**Gallus gallus VPS29 Vacuolar protein sorting-associated protein 29**

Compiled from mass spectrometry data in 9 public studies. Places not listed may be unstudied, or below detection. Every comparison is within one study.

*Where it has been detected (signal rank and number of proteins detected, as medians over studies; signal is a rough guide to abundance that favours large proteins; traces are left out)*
  DF-1 cells (Gallus gallus with Infectious bursal disease virus) [#400 of 2900 (1 study)]
  chondrogenic micromass culture [#670 of 5900 (1 study)]
  embryonic fibroblasts [#520 of 2300 (1 study)]
  DF-1 cells [#620 of 2800 (1 study)]
  DT40 cells [#880 of 5100 (2 studies, 520 to 1200)]
  midbrain [#940 of 5800 (1 study)]
  brain [#1200 of 6300 (1 study)]
  liver [#1300 of 5300 (1 study)]
  bursa of Fabricius (Gallus gallus with Reticuloendotheliosis virus) [#1900 of 5600 (1 study)]

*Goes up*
  day 15 vs day 1 of chondrogenic culture — chondrogenic micromass cultures from chicken embryonic limb bud chondroprogenitor cells — 1.9x (n=3)
  day 6 vs day 1 of chondrogenic culture — chondrogenic micromass cultures from chicken embryonic limb bud chondroprogenitor cells — 1.6x (n=3)